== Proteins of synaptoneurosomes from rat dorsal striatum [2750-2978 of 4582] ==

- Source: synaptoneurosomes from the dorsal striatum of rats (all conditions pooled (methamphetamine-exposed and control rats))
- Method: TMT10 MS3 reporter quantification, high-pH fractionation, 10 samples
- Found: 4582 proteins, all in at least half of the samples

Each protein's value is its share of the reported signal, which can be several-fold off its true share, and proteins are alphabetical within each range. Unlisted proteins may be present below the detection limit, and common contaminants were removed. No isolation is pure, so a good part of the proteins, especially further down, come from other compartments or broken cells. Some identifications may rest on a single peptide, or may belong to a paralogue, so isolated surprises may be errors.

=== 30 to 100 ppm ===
Alpha-aminoadipic semialdehyde synthase, mitochondrial (Aass) [A2VCW9]; ATP binding cassette subfamily A member 1 (Abca1) [A0A8I5ZLK5]; Alpha/beta hydrolase domain-containing protein 17B (Abhd17b) [Q6AY17]; Peroxisomal acyl-coenzyme A oxidase 3 (Acox3) [Q63448]; Long-chain-fatty-acid--CoA ligase 5 (Acsl5) [O88813]; AarF domain containing kinase 5 (Adck5) [G3V9I7]; Adhesion G protein-coupled receptor L2 (Adgrl2) [O88923]; dolichyl-phosphate beta-glucosyltransferase (Alg5) [A6JVD5]; Rho GTPase activating protein 23 (Arhgap23) [F1M2D4]; Armadillo-like helical domain containing 3 (Armh3) [A0A8I5ZM80]; Ataxin 2-like (Atxn2l) [A0A0G2JYE0]; Beclin-1 (Becn1) [Q91XJ1]; BLOC-1-related complex subunit 6 (Borcs6) [Q66H43]; Bri3 binding protein (Bri3bp) [A0A8I6AHD0]; BTB domain containing 17 (Btbd17) [D4A8L9]; Calcium/calmodulin-dependent protein kinase type 1 (Camk1) [Q63450]; Calcium/calmodulin-dependent protein kinase kinase 1 (Camkk1) [P97756]; cysteine--tRNA ligase (Cars1) [A0A8I5Y9V4]; CACN subunit beta associated regulatory protein (Cbarp) [F1MAS1]; Core-binding factor subunit beta (Cbfb) [Q66HA7]; Coiled-coil and C2 domain-containing protein 1B (Cc2d1b) [Q5FVK6]; Coiled-coil domain containing 124 (Ccdc124) [D3ZUL1].
Coiled-coil domain-containing protein 50 (Ccdc50) [Q810U0]; Coiled-coil domain containing 85A (Ccdc85a) [A0A8I6GJ51]; Coiled-coil domain-containing protein 93 (Ccdc93) [Q5BJT7]; Cyclin-dependent kinase 14 (Cdk14) [A0A8I6A7V5]; Choline O-acetyltransferase (Chat) [P32738]; Coiled-coil-helix-coiled-coil-helix domain containing 7 (Chchd7) [D4AC73]; Choline/ethanolamine kinase (Chkb) [O54783]; Cytosolic iron-sulfur assembly component 2B (Ciao2b) [D3Z8Q7]; Chloride intracellular channel protein 4 (Clic4) [Q9Z0W7]; Carboxymethylenebutenolidase homolog (Cmbl) [Q7TP52]; Contactin-4 (Cntn4) [Q62845]; Contactin-5 (Cntn5) [P97527]; Cytochrome c oxidase assembly factor 7 (Coa7) [D4AC65]; COMM domain containing 10 (Commd10) [Q68FS9]; Coatomer subunit zeta (Copz1) [A0A8I6GK73]; Cytochrome c oxidase assembly homolog COX15 (Cox15) [D4A414]; CREB-regulated transcription coactivator 1 (Crtc1) [Q157S1]; Chondroitin sulfate proteoglycan 4 (Cspg4) [Q00657]; Catenin alpha 1 (Ctnna1) [Q5U302]; Cullin 1 (Cul1) [A0A8I5Y0H0]; NADH-cytochrome b5 reductase 3 (Cyb5r3) [P20070]; Diacylglycerol kinase theta (Dgkq) [D3ZEY4].
Dickkopf WNT signaling pathway inhibitor 3 (Dkk3) [B1H219]; DnaJ heat shock protein family (Hsp40) member C13 (Dnajc13) [A0A8I6AFJ7]; Dedicator of cytokinesis 10 (Dock10) [A0A8I6ADN8]; Deoxyuridine 5'-triphosphate nucleotidohydrolase (Dut) [P70583]; Elongation factor like GTPase 1 (Efl1) [D3ZXJ5]; EH domain binding protein 1 (Ehbp1) [F1LVX2]; Eukaryotic translation initiation factor 3 subunit E (Eif3e) [Q641X8]; ATP-dependent RNA helicase (Eif4a1) [Q6P3V8]; Eukaryotic translation initiation factor 4E nuclear import factor 1 (Eif4enif1) [D4ACF1]; EARP and GARP complex-interacting protein 1 (Eipr1) [Q5PPK9]; Embigin (Emb) [O88775]; Enolase-phosphatase E1 (Enoph1) [Q5PPH0]; Histone H2A (ENSRNOG00000062927) [A0A8I6AWT3]; Histidine--tRNA ligase, cytoplasmic (ENSRNOG00000064147) [A0A8I6ALV4]; Glyceraldehyde 3-phosphate dehydrogenase NAD(P) binding domain-containing protein (ENSRNOG00000065234) [A0A8I6B4A1]; Band 4.1-like protein 5 (Epb41l5) [Q5FVG2]; Ephrin type-B receptor 1 (Ephb1) [P09759]; Erbb2 interacting protein (Erbin) [A0A8I6AE43]; FGFR1 oncogene partner 2 homolog (Fgfr1op2) [Q6TA25]; protein-ribulosamine 3-kinase (Fn3k) [D3ZZU8]; Glutamyl-tRNA(Gln) amidotransferase subunit B, mitochondrial (Gatb) [A0A8I6AHE4]; Glutaryl-CoA dehydrogenase (Gcdh) [A0A8I5ZN89].
GTP cyclohydrolase 1 (Gch1) [P22288]; Glutathione hydrolase 7 (Ggt7) [Q99MZ4]; GID complex subunit 8 homolog (Gid8) [Q6YDN8]; GDP-mannose pyrophosphorylase B (Gmppb) [D4A746]; Guanine nucleotide-binding protein G(I)/G(S)/G(T) subunit beta-3 (Gnb3) [P52287]; Glucosamine-6-phosphate isomerase (Gnpda2) [B5DEZ6]; Golgin A3 (Golga3) [D3ZLD5]; Golgin subfamily A member 7 (Golga7) [Q6AYQ1]; Growth factor receptor-bound protein 10 (Grb10) [P0CE43]; Beta-adrenergic receptor kinase 1 (Grk2) [P26817]; Metabotropic glutamate receptor 1 (Grm1) [P23385]; G-rich RNA sequence binding factor 1 (Grsf1) [A0A8I6G4I5]; Germ cell-specific gene 1-like protein (Gsg1l) [D3ZK93]; Glutathione reductase (Gsr) [P70619]; Histone deacetylase 6 (Hdac6) [D3ZVD8]; Heterogeneous nuclear ribonucleoprotein H2 (Hnrnph2) [Q6AY09]; Heterogeneous nuclear ribonucleoprotein L-like (Hnrnpll) [D4A3E1]; Hook microtubule-tethering protein 3 (Hook3) [A0A8I5ZWS4]; Hippocalcin-like protein 1 (Hpcal1) [P62749]; HscB mitochondrial iron-sulfur cluster co-chaperone (Hscb) [D3ZME7]; Immediate early response 3-interacting protein 1 (Ier3ip1) [P85007]; Immunoglobulin-like domain containing receptor 2 (Ildr2) [D3ZGJ1].
Phosphatidylinositol 4,5-bisphosphate 5-phosphatase A (Inpp5j) [Q9JMC1]; IQ motif and SEC7 domain-containing protein 3 (Iqsec3) [Q76M68]; Similar to isochorismatase domain containing 2 (Isoc2a) [A0A8I6GL72]; IST1 homolog (Ist1) [Q568Z6]; Integrin alpha 3 variant A (Itga3) [D3ZCG9]; Potassium voltage-gated channel subfamily A member 1 (Kcna1) [P10499]; A-type voltage-gated potassium channel KCND3 (Kcnd3) [Q62897]; Potassium voltage-gated channel subfamily KQT member 2 (Kcnq2) [O88943]; Potassium channel tetramerization domain containing 8 (Kctd8) [A6Y7S3]; Kinase D-interacting substrate of 220 kDa (Kidins220) [Q9EQG6]; Kinesin-like protein (Kif3b) [D3ZI07]; Lipoyl synthase, mitochondrial (Lias) [Q5XIH4]; Dyslexia susceptibility 2-like (LOC100294508) [F1M4J1]; Small ribosomal subunit protein uS10 (LOC100359563) [D3ZZK1]; Direct IAP-binding protein with low pI (LOC100360940) [D4A7Z5]; Small ribosomal subunit protein eS17 (LOC100362366) [D3ZFA8]; Leucine-rich repeat and fibronectin type-III domain-containing protein 4 (Lrfn4) [D4ABX8]; Leucine-rich repeat transmembrane neuronal protein 2 (Lrrtm2) [D4A7P2]; Leucine rich adaptor protein 1 (Lurap1) [D4A8G3]; Acyl-protein thioesterase 1 (Lypla1) [P70470]; Leucine zipper putative tumor suppressor 3 (Lzts3) [Q8K1Q4]; MAP6 domain containing 1 (Map6d1) [D3ZT16].
MAP7 domain-containing protein 2 (Map7d2) [D4A4L4]; non-specific serine/threonine protein kinase (Mark4) [D4A6T9]; Male-enhanced antigen 1 (Mea1) [Q5FVH7]; Methylthioribose-1-phosphate isomerase (Mri1) [Q5HZE4]; Mitochondrial rRNA methyltransferase 3 (Mrm3) [D3ZQG0]; Small ribosomal subunit protein bS16m (Mrps16) [A0A8I5ZXC8]; Mitochondrial ribosomal protein S21 (Mrps21) [B2RYT0]; Mitochondrial ribosomal protein S5 (Mrps5) [D3ZYT2]; Ribosome-recycling factor, mitochondrial (Mrrf) [Q5RKI9]; Moesin (Msn) [O35763]; Mitochondrial amidoxime reducing component 2 (Mtarc2) [O88994]; Peptide chain release factor 1-like, mitochondrial (Mtrf1l) [Q4V7E5]; Diphosphomevalonate decarboxylase (Mvd) [Q62967]; MYG1 exonuclease (Myg1) [Q641W2]; NCK associated protein 1 like (Nckap1l) [A0A0G2JUF9]; NADH:ubiquinone oxidoreductase complex assembly factor 2 (Ndufaf2) [A0A0G2JZF6]; Deaminated glutathione amidase (Nit1) [Q7TQ94]; Neurogranin (Nrgn) [Q04940]; Neuropilin-2 (Nrp2) [O35276]; NMDA receptor synaptonuclear signaling and neuronal migration factor (Nsmf) [Q9EPI6]; 5'-nucleotidase (Nt5c3a) [A0A8I6AHB0]; Neurotensin receptor type 2 (Ntsr2) [Q63384].
Nucleotide binding protein-like (Nubpl) [D3ZFQ3]; Opalin (Opalin) [Q56A26]; Hemoglobin subunit beta-2 (P11517); Protein PALS1 (Pals1) [B4F7E7]; Presequence translocase associated motor 16 (Pam16) [D3ZZV1]; Probable proline--tRNA ligase, mitochondrial (Pars2) [Q5M7W7]; Parvin, beta (Parvb) [A0A0G2KB09]; Protocadherin 20 (Pcdh20) [D4ADD1]; Pcyox1l protein (Pcyox1l) [B5DEI0]; Peptide deformylase (Pdf) [F1LVY9]; Pyridoxal-dependent decarboxylase domain containing 1 (Pdxdc1) [A0A0G2K8S0]; Prefoldin subunit 2 (Pfdn2) [B0BN18]; 6-phosphofructo-2-kinase/fructose-2,6-bisphosphatase 2 (Pfkfb2) [Q9JJH5]; Pleckstrin homology-like domain family B member 1 (Phldb1) [Q63312]; 1-phosphatidylinositol-3-phosphate 5-kinase (Pikfyve) [D3ZYT8]; Type 2 phosphatidylinositol 4,5-bisphosphate 4-phosphatase (Pip4p2) [Q4V888]; cAMP-dependent protein kinase inhibitor gamma (Pkig) [F7F4X2]; Pleckstrin homology domain containing O2 (Plekho2) [A0A8I6APP3]; Protein phosphatase 1, regulatory subunit 16B (Ppp1r16b) [D4AA72]; Protein phosphatase 1 regulatory subunit 21 (Ppp1r21) [F1LYZ8]; Serine/threonine-protein phosphatase (Ppp3cc) [E2CWF0]; Palmitoyl-protein thioesterase 1 (Ppt1) [P45479].
Proline-rich coiled-coil 2C (Prrc2c) [A0A8I6G6W8]; Proteasome activator complex subunit 1 (Psme1) [Q63797]; Prostaglandin E synthase 2 (Ptges2) [D4AE56]; Zinc binding alcohol dehydrogenase, domain containing 2 (Ptgr3) [D4A264]; Pyridine nucleotide-disulfide oxidoreductase domain-containing protein 2 (Pyroxd2) [Q68FT3]; Max dimerization protein 3 (Rab24) [A0A096MKB0]; Rab3 GTPase-activating protein catalytic subunit (Rab3gap1) [P69735]; Serine hydrolase RBBP9 (Rbbp9) [O88350]; RCC1 like (Rcc1l) [D4AE90]; Receptor expression-enhancing protein (Reep2) [A0A0G2K1L5]; Large ribosomal subunit protein uL2 (RGD1561333) [D4A6W6]; Regulator of G-protein signaling 17 (Rgs17) [F1M0G0]; Regulator of G-protein signaling 20 (Rgs20) [G3V716]; Mitochondrial Rho GTPase 2 (Rhot2) [Q7TSA0]; RING finger protein 141 (Rnf141) [Q6IV57]; Large ribosomal subunit protein uL16 (Rpl10) [Q6PDV7]; Small ribosomal subunit protein uS19 (Rps15) [P62845]; Small ribosomal subunit protein eS19 (Rps19) [P17074]; Small ribosomal subunit protein eS1 (Rps3a) [P49242]; Reticulon-4 receptor-like 2 (Rtn4rl2) [Q80WD1]; RUN domain-containing protein 3B (Rundc3b) [Q3B7K9]; RuvB-like 1 (Ruvbl1) [P60123].
Sterile alpha motif domain containing 8 (Samd8) [A0A8I6ARL7]; Succinate dehydrogenase cytochrome b560 subunit, mitochondrial (Sdhc) [Q641Z9]; Selenoprotein M (Selenom) [A0A0G2JZZ4]; Serpin B5 (Serpinb5) [P70564]; Sodium-dependent phosphate transporter 1 (Slc20a1) [Q9JJP0]; Solute carrier family 22 member 4 (Slc22a4) [Q9R141]; Mitochondrial adenyl nucleotide antiporter SLC25A25 (Slc25a25) [Q8K3P6]; Solute carrier family 25, member 27 (Slc25a27) [A0A8I6ALR4]; Mitochondrial coenzyme A transporter SLC25A42 (Slc25a42) [P0C546]; Equilibrative nucleoside transporter 2 (Slc29a2) [O54699]; Proton-coupled zinc antiporter SLC30A1 (Slc30a1) [Q62720]; Sodium bicarbonate cotransporter 3 (Slc4a7) [Q9R1N3]; Sodium-dependent proline transporter (Slc6a7) [P28573]; Sodium/calcium exchanger 3 (Slc8a3) [P70549]; SNARE-associated protein Snapin (Snapin) [P60192]; SNF-related serine/threonine-protein kinase (Snrk) [Q63553]; PX domain-containing protein (Snx12) [A0A096MKE2]; Sorting nexin 7 (Snx7) [F7EXP7]; Sortilin-related VPS10 domain containing receptor 1 (Sorcs1) [F1LUZ4]; Sperm associated antigen 9 (Spag9) [A0A8I6B3N0]; Maspardin (Spg21) [Q5XIC4]; Metalloreductase STEAP3 (Steap3) [Q5RKL5].
Serine/threonine kinase 32C (Stk32c) [D4A3D9]; Syntaxin-5 (Stx5) [Q08851]; Syntaxin-binding protein 5 (Stxbp5) [Q9WU70]; Syntabulin (Sybu) [F1LUC0]; Transducin (beta)-like 2 (Tbl2) [M0RCS2]; Teneurin-2 (Tenm2) [Q9R1K2]; Trafficking from ER to golgi regulator (Tfg) [A0A0G2K9K4]; Tight junction protein ZO-1 (Tjp1) [A0A0G2K2P5]; Transmembrane and coiled-coil domain family 2 (Tmcc2) [D3ZE26]; Transmembrane protein 229A (Tmem229a) [D4ACS9]; Tankyrase 1 binding protein 1 (Tnks1bp1) [D3ZF26]; Mitochondrial import receptor subunit TOM7 homolog (Tomm7) [D3ZMR1]; Torsin-1A (Tor1a) [Q68G38]; Tumor protein p53-inducible protein 11 (Tp53i11) [B3DMA0]; Trafficking protein particle complex subunit 9 (Trappc9) [E9PU02]; Tumor susceptibility gene 101 protein (Tsg101) [Q6IRE4]; Twinfilin-1 (Twf1) [Q5RJR2]; Ubiquitin-conjugating enzyme E2H (Ube2h) [M0R4P9]; Ubiquitin domain containing 2 (Ubtd2) [A0A8I5ZW20]; Ubiquitin carboxyl-terminal hydrolase (Uchl5) [A0A8I6GL10]; Netrin receptor UNC5A (Unc5a) [O08721]; Ubiquinol-cytochrome-c reductase complex assembly factor 2 (Uqcc2) [B5DFN3].
Ubiquinol-cytochrome-c reductase complex assembly factor 4 (Uqcc4) [D4ACY1]; Deubiquitinating protein VCPIP1 (Vcpip1) [Q8CF97]; Syndetin (Vps50) [F1LSG8]; Vesicle trafficking 1 (Vta1) [A0A8I6A5Y0]; Vesicle transport through interaction with t-SNAREs homolog 1B (Vti1b) [P58200]; WD repeat domain phosphoinositide-interacting protein 4 (Wdr45) [Q5U2Y0]; non-specific serine/threonine protein kinase (Wnk2) [A0A8I6AC38]; Exportin-1 (Xpo1) [Q80U96]; AN1-type zinc finger protein 2B (Zfand2b) [Q4KLG9].